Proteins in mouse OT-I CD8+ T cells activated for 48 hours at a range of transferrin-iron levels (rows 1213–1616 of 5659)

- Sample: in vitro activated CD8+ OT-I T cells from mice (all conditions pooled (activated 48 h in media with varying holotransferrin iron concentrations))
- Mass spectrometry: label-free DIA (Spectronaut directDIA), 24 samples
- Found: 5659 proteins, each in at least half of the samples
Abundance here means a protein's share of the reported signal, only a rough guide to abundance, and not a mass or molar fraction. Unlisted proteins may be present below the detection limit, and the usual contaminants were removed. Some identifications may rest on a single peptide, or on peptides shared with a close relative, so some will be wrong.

- Ago2 | 83 ppm
- Pgrmc1 | 83 ppm
- Trrap | 83 ppm
- Dctn1 | 83 ppm
- Timm13 | 83 ppm
- Elp3 | 82 ppm
- Kdm1a | 82 ppm
- Hat1 | 82 ppm
- Iars2 | 82 ppm
- Ythdf3 | 82 ppm
- Ipo4 | 82 ppm
- Sf3b4 | 82 ppm
- Ktn1 | 82 ppm
- Psmd4 | 82 ppm
- Fabp5 | 82 ppm
- Kifc1 | 81 ppm
- Nhp2 | 81 ppm, found in 23 of 24
- Cops4 | 81 ppm
- Lman1 | 81 ppm
- Nop9 | 81 ppm
- Park7 | 81 ppm
- Nup54 | 80 ppm
- Cdk2 | 80 ppm, found in 23 of 24
- Cd44 | 80 ppm
- Ctps1 | 80 ppm
- Chchd3 | 80 ppm
- Nop10 | 80 ppm
- Idi1 | 80 ppm
- Stt3b | 80 ppm
- Uba2 | 80 ppm
- Cdc40 | 80 ppm
- Arf4 | 79 ppm, found in 23 of 24
- Serpinb9 | 79 ppm
- Xrcc5 | 79 ppm
- Myef2 | 79 ppm
- Kif4 | 79 ppm
- Grb2 | 79 ppm
- Pfas | 79 ppm
- Smarce1 | 78 ppm
- Cstf1 | 78 ppm
- Krr1 | 78 ppm
- Pmpcb | 78 ppm
- Tpd52l2 | 78 ppm
- Nup62 | 78 ppm
- Atp6v1b2 | 77 ppm, found in 23 of 24
- Arfgap2 | 77 ppm
- Erp29 | 77 ppm
- Rab18 | 77 ppm, found in 23 of 24
- Mrps34 | 77 ppm
- Slx9 | 77 ppm
- Ddx19b | 77 ppm
- Nle1 | 77 ppm
- Cwc22 | 76 ppm, found in 23 of 24
- Cnot2 | 76 ppm
- Prim2 | 76 ppm
- Atl3 | 76 ppm
- Rnf40 | 76 ppm
- Tex10 | 76 ppm
- Ddx49 | 76 ppm
- Eif4enif1 | 76 ppm
- Brat1 | 75 ppm, found in 23 of 24
- Gpi | 75 ppm
- Ppwd1 | 75 ppm
- Sf3b6 | 75 ppm, found in 23 of 24
- Cdc42 | 75 ppm
- Ostf1 | 75 ppm
- Snx5 | 75 ppm
- Mia2 | 75 ppm
- Sting1 | 75 ppm
- Srprb | 74 ppm
- Tpt1 | 74 ppm
- Dnaja3 | 74 ppm, found in 23 of 24
- Inpp5d | 74 ppm
- Anapc1 | 74 ppm
- Safb2 | 74 ppm
- Mndal | 74 ppm
- Cbfb | 74 ppm
- Nub1 | 74 ppm
- Ppih | 74 ppm
- Huwe1 | 74 ppm
- Rac2 | 74 ppm
- Eml4 | 74 ppm
- Hgh1 | 74 ppm
- Tfam | 73 ppm, found in 23 of 24
- Prp4k | 73 ppm
- Dhx8 | 73 ppm
- Coro1b | 73 ppm
- Bscl2 | 73 ppm, found in 23 of 24
- Ndufv1 | 73 ppm
- Actr1b | 73 ppm
- Clic1 | 73 ppm
- Itsn2 | 73 ppm, found in 23 of 24
- Fyn | 73 ppm, found in 23 of 24
- Smpd4 | 73 ppm
- Xpot | 73 ppm, found in 21 of 24
- Cnn2 | 73 ppm
- Clint1 | 73 ppm
- Afg2a | 73 ppm
- Surf6 | 73 ppm
- Ppp1r12a | 73 ppm
- Pin1 | 73 ppm
- Kpna3 | 72 ppm
- Mbd2 | 72 ppm
- Stk4 | 72 ppm
- Pgrmc2 | 72 ppm, found in 23 of 24
- Csnk1a1 | 72 ppm
- Slc1a5 | 72 ppm, found in 23 of 24
- Mta3 | 72 ppm
- Stk10 | 72 ppm
- Glrx3 | 72 ppm
- Cul4b | 72 ppm
- Ola1 | 72 ppm
- Hm13 | 72 ppm
- Exosc4 | 71 ppm, found in 23 of 24
- Cops2 | 71 ppm
- Mdh1 | 71 ppm
- Xrcc6 | 71 ppm
- Tpp2 | 71 ppm
- Ppif | 71 ppm, found in 23 of 24
- Grk2 | 71 ppm
- Rnf20 | 71 ppm
- Rbm27 | 71 ppm
- Skic8 | 70 ppm
- Nomo1 | 70 ppm
- Gtf2b | 70 ppm
- Pole | 70 ppm, found in 21 of 24
- Snx2 | 70 ppm
- Glipr2 | 70 ppm
- Fnbp1 | 70 ppm
- Phf5a | 70 ppm
- Arhgap45 | 70 ppm
- Wdr82 | 70 ppm
- Tial1 | 70 ppm
- Polr1b | 69 ppm
- Slc25a13 | 69 ppm
- Dhx36 | 69 ppm
- Mrps5 | 69 ppm
- Acot2 | 69 ppm, found in 23 of 24
- Celf1 | 69 ppm, found in 23 of 24
- Sbds | 69 ppm
- Cyb5b | 69 ppm
- Ap1g1 | 69 ppm
- Ctr9 | 69 ppm
- Exosc7 | 69 ppm
- Bin2 | 68 ppm, found in 23 of 24
- Thumpd1 | 68 ppm
- Wrnip1 | 68 ppm
- Ppp2r2a | 68 ppm
- Atxn10 | 68 ppm
- Cul3 | 68 ppm
- Ptcd3 | 68 ppm
- Hnrnpll | 68 ppm
- Ndufa9 | 68 ppm
- Rae1 | 68 ppm
- Ints1 | 68 ppm
- Frg1 | 68 ppm
- Ube2l3 | 68 ppm
- Nup37 | 68 ppm
- Gak | 68 ppm
- Wdr5 | 68 ppm
- Mrpl39 | 68 ppm
- Csnk2b | 67 ppm, found in 23 of 24
- Atp13a1 | 67 ppm
- Luc7l3 | 67 ppm
- Pak2 | 67 ppm
- Ndufv2 | 67 ppm
- Acadsb | 67 ppm
- Ptpn2 | 67 ppm
- Sbno1 | 67 ppm
- Zyx | 66 ppm, found in 23 of 24
- Scp2 | 66 ppm
- Fam98a | 66 ppm
- Smarcc2 | 66 ppm
- Tia1 | 66 ppm
- Zc3h18 | 66 ppm
- Snrpf | 66 ppm, found in 23 of 24
- Psmb7 | 66 ppm
- Mrps27 | 66 ppm
- Plrg1 | 66 ppm
- Vps4b | 66 ppm
- Niban1 | 66 ppm
- Kif2c | 66 ppm, found in 23 of 24
- Tbrg4 | 66 ppm
- Metap2 | 65 ppm
- Galk1 | 65 ppm, found in 23 of 24
- Larp4b | 65 ppm
- Sumo3 | 65 ppm, found in 23 of 24
- Ccdc124 | 65 ppm
- Arhgdia | 65 ppm, found in 23 of 24
- Nckap1l | 65 ppm
- Psmb3 | 65 ppm
- Wdr18 | 65 ppm
- Ero1a | 65 ppm
- Cat | 65 ppm
- Tomm5 | 65 ppm, found in 23 of 24
- Txlna | 64 ppm
- Timeless | 64 ppm, found in 23 of 24
- Morf4l2 | 64 ppm
- Paf1 | 64 ppm
- Mtatp8 | 64 ppm, found in 23 of 24
- Incenp | 64 ppm
- Seh1l | 64 ppm
- Eci1 | 64 ppm
- Rps19bp1 | 64 ppm, found in 23 of 24
- Exosc5 | 64 ppm
- Ncaph | 64 ppm, found in 23 of 24
- Flii | 64 ppm
- Mta1 | 64 ppm
- Keap1 | 64 ppm
- Iigp1 | 63 ppm
- Nfu1 | 63 ppm
- Usp10 | 63 ppm
- Parn | 63 ppm
- Glyr1 | 63 ppm, found in 23 of 24
- Morf4l1 | 63 ppm
- Rrp15 | 63 ppm
- Ccdc47 | 63 ppm
- Polr1c | 63 ppm
- Gps1 | 63 ppm
- Dynll1 | 63 ppm, found in 23 of 24
- H2-T23 | 63 ppm
- Rbm22 | 63 ppm
- Morc3 | 63 ppm
- Lasp1 | 63 ppm
- Kntc1 | 63 ppm, found in 23 of 24
- Exosc8 | 63 ppm
- Ywhaq | 63 ppm
- Nup35 | 63 ppm
- Exosc6 | 63 ppm, found in 23 of 24
- Sod2 | 62 ppm
- Atrx | 62 ppm
- Ndufa13 | 62 ppm
- Znf622 | 62 ppm
- Utp11 | 62 ppm, found in 23 of 24
- Cndp2 | 62 ppm
- Zfr | 62 ppm, found in 23 of 24
- Ptk2b | 62 ppm, found in 23 of 24
- Cpsf3 | 62 ppm
- Phf6 | 62 ppm
- Ltb4r | 62 ppm, found in 18 of 24
- Cmas | 62 ppm, found in 23 of 24
- Wdr74 | 62 ppm, found in 23 of 24
- H2bc21 | 62 ppm, found in 23 of 24
- Nherf1 | 62 ppm, found in 23 of 24
- Dtx3l | 62 ppm
- Trmt1 | 62 ppm, found in 23 of 24
- Ndufs3 | 62 ppm
- Sh3bp1 | 61 ppm
- Acads | 61 ppm
- Rnmt | 61 ppm
- Grwd1 | 61 ppm
- Cope | 61 ppm
- Vac14 | 61 ppm
- Usp14 | 61 ppm
- Pnkp | 61 ppm
- Rrm2 | 61 ppm
- Mrpl28 | 61 ppm, found in 23 of 24
- Rbbp6 | 61 ppm
- Rbm34 | 60 ppm, found in 23 of 24
- Dpm1 | 60 ppm
- Mre11 | 60 ppm
- Prpf38a | 60 ppm, found in 23 of 24
- Pus1 | 60 ppm
- Dpy30 | 60 ppm, found in 23 of 24
- Epb41l2 | 60 ppm, found in 23 of 24
- Gimap7 | 60 ppm
- B4galnt1 | 60 ppm
- Nsun5 | 60 ppm, found in 23 of 24
- Pbrm1 | 60 ppm
- Elob | 60 ppm, found in 23 of 24
- Prdx5 | 60 ppm
- Strn | 60 ppm
- Nol8 | 60 ppm
- Faf2 | 60 ppm
- Ercc6l | 60 ppm
- Cnn3 | 60 ppm
- Gzmc | 60 ppm
- Dap3 | 60 ppm
- Cnp | 59 ppm
- Dhx29 | 59 ppm
- Nipbl | 59 ppm
- Ndufa10 | 59 ppm
- Stag1 | 59 ppm, found in 23 of 24
- Vapb | 59 ppm, found in 23 of 24
- Exosc9 | 59 ppm
- Mycbp | 59 ppm
- Rrp7a | 59 ppm
- Rps6ka1 | 59 ppm, found in 23 of 24
- Gapvd1 | 59 ppm
- Naa10 | 59 ppm
- Mak16 | 59 ppm, found in 22 of 24
- Anp32e | 59 ppm, found in 23 of 24
- Mrpl22 | 59 ppm
- Nol7 | 59 ppm
- Pdk3 | 59 ppm
- Capn1 | 59 ppm
- Srsf9 | 59 ppm, found in 23 of 24
- Prdx6 | 58 ppm
- Afg3l2 | 58 ppm
- Nuf2 | 58 ppm, found in 23 of 24
- Ddx51 | 58 ppm
- Dnm1l | 58 ppm
- Mepce | 58 ppm
- Skic2 | 58 ppm
- Ap3b1 | 58 ppm
- Tmem33 | 58 ppm, found in 23 of 24
- Drg2 | 58 ppm
- Rbm12 | 58 ppm
- Ppat | 58 ppm, found in 23 of 24
- Ints3 | 58 ppm
- Znf638 | 58 ppm
- Adar | 57 ppm
- Ehd3 | 57 ppm
- Gtf2e2 | 57 ppm
- Adprh | 57 ppm
- Nup88 | 57 ppm, found in 23 of 24
- Zbp1 | 57 ppm
- Eno3 | 57 ppm, found in 22 of 24
- Atad1 | 57 ppm
- Rras2 | 57 ppm
- Atad2 | 57 ppm
- Psmd5 | 57 ppm
- Lig3 | 57 ppm
- Ass1 | 57 ppm
- Cdk9 | 57 ppm
- Thoc1 | 57 ppm
- Cul5 | 56 ppm
- Gpd2 | 56 ppm
- Mrpl9 | 56 ppm
- Prpf38b | 56 ppm
- Rbm42 | 56 ppm
- Sec24b | 56 ppm
- Opa1 | 56 ppm
- Lat | 56 ppm
- Gtpbp1 | 56 ppm
- Acaa1a | 56 ppm, found in 23 of 24
- Plac8 | 56 ppm, found in 23 of 24
- Mrpl11 | 56 ppm
- Taldo1 | 56 ppm
- Mcmbp | 56 ppm
- Fam98b | 56 ppm, found in 23 of 24
- Rbm26 | 56 ppm
- Birc6 | 56 ppm
- Dnajc3 | 56 ppm
- Pld3 | 55 ppm, found in 23 of 24
- Znrd2 | 55 ppm
- Ankfy1 | 55 ppm
- Rab5c | 55 ppm
- Pum1 | 55 ppm
- Eif2b2 | 55 ppm
- Dad1 | 55 ppm, found in 23 of 24
- Abi1 | 55 ppm
- Limd2 | 55 ppm
- Sec23ip | 55 ppm
- Icam1 | 55 ppm, found in 23 of 24
- Mrpl21 | 55 ppm, found in 23 of 24
- Trim25 | 55 ppm, found in 23 of 24
- Arpc5l | 54 ppm, found in 23 of 24
- Csnk2a2 | 54 ppm, found in 22 of 24
- Trmt6 | 54 ppm
- Ncln | 54 ppm
- Abt1 | 54 ppm
- Aurkb | 54 ppm, found in 23 of 24
- Hccs | 54 ppm
- Pfkl | 54 ppm
- Mbd3 | 54 ppm
- Slk | 54 ppm
- Senp3 | 54 ppm
- Ndufc2 | 54 ppm
- Wapl | 54 ppm
- Mrpl15 | 54 ppm, found in 23 of 24
- Stim1 | 54 ppm, found in 23 of 24
- Aaas | 54 ppm, found in 23 of 24
- Cggbp1 | 53 ppm, found in 23 of 24
- Ndufa8 | 53 ppm
- Nmi | 53 ppm
- Pold2 | 53 ppm
- Chd1 | 53 ppm
- Med17 | 53 ppm
- Usp15 | 53 ppm
- Copg2 | 53 ppm, found in 23 of 24
- Wnk1 | 53 ppm
- Nap1l4 | 53 ppm
- Add1 | 53 ppm
- Mrpl1 | 53 ppm
- Rab21 | 53 ppm
- Nsfl1c | 53 ppm
- Lsm12 | 53 ppm
- Copz1 | 53 ppm
- Iws1 | 52 ppm
- Lypla2 | 52 ppm
- Mrps30 | 52 ppm
- Vps26b | 52 ppm
- Ifi35 | 52 ppm
- Nmt2 | 52 ppm
- Ccdc86 | 52 ppm
- Elac2 | 52 ppm
- Nudt5 | 52 ppm
- Aldh9a1 | 52 ppm
- Pura | 52 ppm
- Rbm6 | 52 ppm
- Virma | 52 ppm
- Psmb6 | 52 ppm
- Rexo4 | 52 ppm, found in 23 of 24